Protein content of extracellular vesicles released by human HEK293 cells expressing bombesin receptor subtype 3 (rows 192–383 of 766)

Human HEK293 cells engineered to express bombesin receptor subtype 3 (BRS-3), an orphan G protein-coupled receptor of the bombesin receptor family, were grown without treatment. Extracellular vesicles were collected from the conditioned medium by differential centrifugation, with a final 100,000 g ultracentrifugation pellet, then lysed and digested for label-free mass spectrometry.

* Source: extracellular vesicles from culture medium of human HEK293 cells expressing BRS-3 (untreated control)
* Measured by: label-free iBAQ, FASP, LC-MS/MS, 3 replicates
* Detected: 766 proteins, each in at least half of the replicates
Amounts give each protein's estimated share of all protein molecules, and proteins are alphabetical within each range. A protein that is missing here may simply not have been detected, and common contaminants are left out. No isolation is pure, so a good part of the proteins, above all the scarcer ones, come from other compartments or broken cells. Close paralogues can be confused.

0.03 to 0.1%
gene	description	annotated_in
ANXA11	Annexin A11	cytoplasm and melanosome
APOBEC3C/APOBEC3F/APOBEC3D	DNA dC->dU-editing enzyme APOBEC-3C	nucleus and cytoplasm
APRT	Adenine phosphoribosyltransferase	cytoplasm
BANF1	Barrier-to-autointegration factor	nucleus and chromosome
BTF3	Transcription factor BTF3	cytoplasm and nucleus
CLIC1	Chloride intracellular channel protein 1	nucleus and cytoplasm
CLU	Clusterin	secreted and cytoplasm
CSNK2A1/CSNK2A3	Casein kinase II subunit alpha	nucleus
DDX17	Probable ATP-dependent RNA helicase DDX17	nucleus and nucleolus
DDX39B	Spliceosome RNA helicase DDX39B	nucleus and cytoplasm
DEFA3/DEFA1	Neutrophil defensin 3	secreted
DEK	Protein DEK	nucleus
DHX9	ATP-dependent RNA helicase A	nucleus and nucleoplasm
EEF1D	Elongation factor 1-delta	nucleus
EIF2S3/EIF2S3B	Eukaryotic translation initiation factor 2 subunit 3	cytoplasm and cytosol
EIF3B	Eukaryotic translation initiation factor 3 subunit B	cytoplasm and stress granule
EIF3F	Eukaryotic translation initiation factor 3 subunit F	cytoplasm
FHL1	Four and a half LIM domains protein 1	cytoplasm and nucleus
FLNA	Filamin-A	cytoplasm and cell cortex
FTL	Ferritin light chain	cytoplasmic vesicle and autophagosome
GNB2	Guanine nucleotide-binding protein G(I)/G(S)/G(T) subunit beta-2	cytoplasm and perinuclear region
GPI	Glucose-6-phosphate isomerase	cytoplasm and secreted
GSTP1	Glutathione S-transferase P	cytoplasm and mitochondrion
H1-0	Histone H1.0	nucleus and chromosome
HABP2	Factor VII-activating protease	secreted
HINT1	Adenosine 5'-monophosphoramidase HINT1	cytoplasm and nucleus
HNRNPAB	Heterogeneous nuclear ribonucleoprotein A/B	nucleus and cytoplasm
HNRNPL	Heterogeneous nuclear ribonucleoprotein L	nucleus and nucleoplasm
HNRNPU	Heterogeneous nuclear ribonucleoprotein U	nucleus and chromosome
HSPE1	10 kDa heat shock protein, mitochondrial	mitochondrion
ILF2	Interleukin enhancer-binding factor 2	nucleus and nucleolus
ILK	Scaffold protein ILK	cell junction and focal adhesion
IMPDH2	Inosine-5'-monophosphate dehydrogenase 2	cytoplasm and nucleus
LDHA	L-lactate dehydrogenase A chain	cytoplasm
LUC7L2	Putative RNA-binding protein Luc7-like 2	nucleus and nucleoplasm
MARCKS	Myristoylated alanine-rich C-kinase substrate	cell membrane and cytoplasm
NAP1L1	Nucleosome assembly protein 1-like 1	nucleus and melanosome
NME2/NME2P1	Nucleoside diphosphate kinase B	cytoplasm and cell projection
PA2G4	Proliferation-associated protein 2G4	cytoplasm and nucleus
PABPC1	Polyadenylate-binding protein 1	cytoplasm and stress granule
PARK7	Parkinson disease protein 7	cell membrane and cytoplasm
PARP1	Poly [ADP-ribose] polymerase 1	chromosome and nucleus
PCBP1	Poly(rC)-binding protein 1	nucleus and cytoplasm
PCBP2	Poly(rC)-binding protein 2	nucleus and cytoplasm
PDCD5	Programmed cell death protein 5	
PDCD6	Programmed cell death protein 6	endoplasmic reticulum and cytoplasmic vesicle
PHB1	Prohibitin 1	mitochondrion and nucleus
PHGDH	D-3-phosphoglycerate dehydrogenase	
PLP2	Proteolipid protein 2	membrane
PRDX4	Peroxiredoxin-4	cytoplasm and endoplasmic reticulum
PRDX6	Peroxiredoxin-6	cytoplasm and lysosome
PSMA1	Proteasome subunit alpha type-1	cytoplasm and nucleus
PSMA4	Proteasome subunit alpha type-4	cytoplasm and nucleus
PSMA6	Proteasome subunit alpha type-6	cytoplasm and nucleus
PSMB3	Proteasome subunit beta type-3	cytoplasm and nucleus
PSMB6	Proteasome subunit beta type-6	cytoplasm and nucleus
PSMC5	26S proteasome regulatory subunit 8	cytoplasm and nucleus
PTMA	Prothymosin alpha	nucleus
RALA/RALB	Ras-related protein Ral-A	cell membrane and cleavage furrow
RANBP1	Ran-specific GTPase-activating protein	
RCC2	Protein RCC2	nucleus and nucleolus
RPL37A	Large ribosomal subunit protein eL43	cytoplasm
RPS23	Small ribosomal subunit protein uS12	cytoplasm and cytosol
RPS7	Small ribosomal subunit protein eS7	cytoplasm and cytoskeleton
RUVBL1	RuvB-like 1	nucleus and nucleoplasm
RUVBL2	RuvB-like 2	nucleus and nucleoplasm
SFPQ	Splicing factor, proline- and glutamine-rich	nucleus and cytoplasm
SLC1A5	Neutral amino acid transporter B(0)	cell membrane and melanosome
SNRPA	U1 small nuclear ribonucleoprotein A	nucleus
SNRPF	Small nuclear ribonucleoprotein F	cytoplasm and cytosol
SRSF4	Serine/arginine-rich splicing factor 4	nucleus
ST13/ST13P4/ST13P5	Hsc70-interacting protein	cytoplasm
TAGLN2	Transgelin-2	
TLN1	Talin-1	cell projection and ruffle membrane
TPI1	Triosephosphate isomerase	cytoplasm
TRA2A	Transformer-2 protein homolog alpha	nucleus
TRA2B	Transformer-2 protein homolog beta	nucleus
TUBA1C	Tubulin alpha-1C chain	cytoplasm and cytoskeleton
UCHL1	Ubiquitin carboxyl-terminal hydrolase isozyme L1	cytoplasm and endoplasmic reticulum
VAMP3/VAMP2	Vesicle-associated membrane protein 3	early endosome membrane and recycling endosome membrane
VAT1	Synaptic vesicle membrane protein VAT-1 homolog	cytoplasm and mitochondrion
VCAN	Versican core protein	secreted and extracellular space
VDAC1	Non-selective voltage-gated ion channel VDAC1	mitochondrion and cell membrane
XRCC6	X-ray repair cross-complementing protein 6	nucleus and chromosome

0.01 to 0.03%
gene	protein	annotated_in
ACTN4	Alpha-actinin-4	nucleus and cytoplasm
ACTR1A	Alpha-centractin	cytoplasm and cytoskeleton
AIMP2	Aminoacyl tRNA synthase complex-interacting multifunctional protein 2	cytoplasm and cytosol
ANP32E	Acidic leucine-rich nuclear phosphoprotein 32 family member E	cytoplasm and nucleus
ARHGDIA	Rho GDP-dissociation inhibitor 1	cytoplasm
ATIC	Bifunctional purine biosynthesis protein ATIC	cytoplasm and cytosol
ATP1B3	Sodium/potassium-transporting ATPase subunit beta-3	apical cell membrane and basolateral cell membrane
BASP1	Brain acid soluble protein 1	cell membrane and cell projection
C1QBP	Complement component 1 Q subcomponent-binding protein, mitochondrial	mitochondrion and nucleus
CACYBP	Calcyclin-binding protein	nucleus and cytoplasm
CANX	Calnexin	endoplasmic reticulum and mitochondrion
CAPZA1	F-actin-capping protein subunit alpha-1	cytoplasm and cytoskeleton
CBR1	Carbonyl reductase [NADPH] 1	cytoplasm
CBX3	Chromobox protein homolog 3	nucleus
CCDC124	Coiled-coil domain-containing protein 124	cytoplasm and cytoskeleton
CD276	CD276 antigen	membrane
CD63	CD63 antigen	cell membrane and lysosome
CDC42	Cell division control protein 42 homolog	cell membrane and cytoplasm
CLEC3B	Tetranectin	secreted
COL18A1	Collagen alpha-1(XVIII) chain	secreted and extracellular space
COL6A1	Collagen alpha-1(VI) chain	secreted and extracellular space
CORO1C	Coronin-1C	cell membrane and cell projection
CSNK2B	Casein kinase II subunit beta	nucleus
DARS1	Aspartate--tRNA ligase, cytoplasmic	cytoplasm and cytosol
DAZAP1	DAZ-associated protein 1	cytoplasm and nucleus
DYNLL1/DYNLL2	Dynein light chain 1, cytoplasmic	cytoplasm and cytoskeleton
EEF1B2	Elongation factor 1-beta	
EFTUD2	116 kDa U5 small nuclear ribonucleoprotein component	nucleus
EHD3	EH domain-containing protein 3	recycling endosome membrane and cell membrane
EIF2S1	Eukaryotic translation initiation factor 2 subunit 1	cytoplasm and stress granule
EIF3A	Eukaryotic translation initiation factor 3 subunit A	cytoplasm
EIF3C/EIF3CL	Eukaryotic translation initiation factor 3 subunit C	cytoplasm
EIF3D	Eukaryotic translation initiation factor 3 subunit D	cytoplasm
EIF3E	Eukaryotic translation initiation factor 3 subunit E	cytoplasm and nucleus
EIF3G	Eukaryotic translation initiation factor 3 subunit G	cytoplasm and nucleus
EIF3M	Eukaryotic translation initiation factor 3 subunit M	cytoplasm
ETFB	Electron transfer flavoprotein subunit beta	mitochondrion
EWSR1	RNA-binding protein EWS	nucleus and cytoplasm
F13A1	Coagulation factor XIII A chain	cytoplasm and secreted
FKBP4	Peptidyl-prolyl cis-trans isomerase FKBP4	cytoplasm and cytosol
GLO1	Lactoylglutathione lyase	
H1-4	Histone H1.4	nucleus and chromosome
HNRNPF	Heterogeneous nuclear ribonucleoprotein F	nucleus and nucleoplasm
HNRNPM	Heterogeneous nuclear ribonucleoprotein M	nucleus and nucleolus
HSP90B1	Endoplasmin	endoplasmic reticulum and sarcoplasmic reticulum lumen
IGFBP2	Insulin-like growth factor-binding protein 2	secreted
ILF3	Interleukin enhancer-binding factor 3	nucleus and nucleolus
ITGB1	Integrin beta-1	cell membrane and cell projection
JCHAIN	Immunoglobulin J chain	secreted
KHSRP	Far upstream element-binding protein 2	nucleus and cytoplasm
KPNA2	Importin subunit alpha-1	cytoplasm and nucleus
KPNB1	Importin subunit beta-1	cytoplasm and nucleus
MARCKSL1	MARCKS-related protein	cytoplasm and cytoskeleton
MATR3	Matrin-3	nucleus
MSN	Moesin	cell membrane and cytoplasm
MYL12A/MYL12B/MYL9	Myosin regulatory light chain 12A	
NONO	Non-POU domain-containing octamer-binding protein	nucleus and nucleolus
NUCKS1	Nuclear ubiquitous casein and cyclin-dependent kinase substrate 1	nucleus and chromosome
NUDC	Nuclear migration protein nudC	cytoplasm and cytoskeleton
P4HB	Protein disulfide-isomerase	endoplasmic reticulum and melanosome
PABPN1	Polyadenylate-binding protein 2	nucleus and cytoplasm
PAICS	Bifunctional phosphoribosylaminoimidazole carboxylase/phosphoribosylaminoimidazole succinocarboxamide synthetase	
PDIA6	Protein disulfide-isomerase A6	endoplasmic reticulum and cell membrane
PPIB	Peptidyl-prolyl cis-trans isomerase B	virion and endoplasmic reticulum
PPP1CC	Serine/threonine-protein phosphatase PP1-gamma catalytic subunit	cytoplasm and nucleus
PPP2CB/PPP2CA	Serine/threonine-protein phosphatase 2A catalytic subunit beta isoform	cytoplasm and nucleus
PPP2R1A	Serine/threonine-protein phosphatase 2A 65 kDa regulatory subunit A alpha isoform	cytoplasm and nucleus
PRDX2	Peroxiredoxin-2	cytoplasm
PRMT1	Protein arginine N-methyltransferase 1	nucleus and nucleoplasm
PRPF19	Pre-mRNA-processing factor 19	nucleus and nucleoplasm
PSMA2	Proteasome subunit alpha type-2	cytoplasm and nucleus
PSMA3	Proteasome subunit alpha type-3	cytoplasm and nucleus
PSMB7	Proteasome subunit beta type-7	cytoplasm and nucleus
PSMC1	26S proteasome regulatory subunit 4	cytoplasm and nucleus
PSMC4	26S proteasome regulatory subunit 6B	cytoplasm and nucleus
PSMD11	26S proteasome non-ATPase regulatory subunit 11	nucleus and cytoplasm
PSMD14	26S proteasome non-ATPase regulatory subunit 14	
PSMD2	26S proteasome non-ATPase regulatory subunit 2	
PSMD6	26S proteasome non-ATPase regulatory subunit 6	
PSMD7	26S proteasome non-ATPase regulatory subunit 7	
PTBP1	Polypyrimidine tract-binding protein 1	nucleus
PTGFRN	Prostaglandin F2 receptor negative regulator	endoplasmic reticulum and Golgi
RAB11B/RAB11A	Ras-related protein Rab-11B	recycling endosome membrane and cytoplasmic vesicle
RAB1A/RAB1B/RAB1C	Ras-related protein Rab-1A	Golgi and endoplasmic reticulum
RAB5C	Ras-related protein Rab-5C	cell membrane and early endosome membrane
RAB7A	Ras-related protein Rab-7a	cytoplasmic vesicle and phagosome membrane
RBBP7	Histone-binding protein RBBP7	nucleus
SCAMP3	Secretory carrier-associated membrane protein 3	membrane
SHMT2	Serine hydroxymethyltransferase, mitochondrial	mitochondrion and cytoplasm
SLIT2	Slit homolog 2 protein	secreted
SMOC1	SPARC-related modular calcium-binding protein 1	secreted and extracellular space
SNRNP70	U1 small nuclear ribonucleoprotein 70 kDa	nucleus and nucleoplasm
SRRT	Serrate RNA effector molecule homolog	nucleus and nucleoplasm
SRSF10/SRSF12	Serine/arginine-rich splicing factor 10	nucleus and cytoplasm
SRSF11	Serine/arginine-rich splicing factor 11	nucleus
SSB	Lupus La protein	nucleus
SSBP1	Single-stranded DNA-binding protein, mitochondrial	mitochondrion
SSRP1	FACT complex subunit SSRP1	nucleus and nucleolus
SULT1A1/SULT1A2	Sulfotransferase 1A1	cytoplasm
SUPT16H	FACT complex subunit SPT16	nucleus and chromosome
SYNCRIP	Heterogeneous nuclear ribonucleoprotein Q	cytoplasm and microsome
TIMP3	Metalloproteinase inhibitor 3	secreted and extracellular space
TPP2	Tripeptidyl-peptidase 2	cytoplasm and nucleus
TRIM28	Transcription intermediary factor 1-beta	nucleus
TUBB2B/TUBB2A	Tubulin beta-2B chain	cytoplasm and cytoskeleton
U2AF2	Splicing factor U2AF 65 kDa subunit	nucleus
UBA1	Ubiquitin-like modifier-activating enzyme 1	cytoplasm and mitochondrion
XRCC5	X-ray repair cross-complementing protein 5	nucleus and nucleolus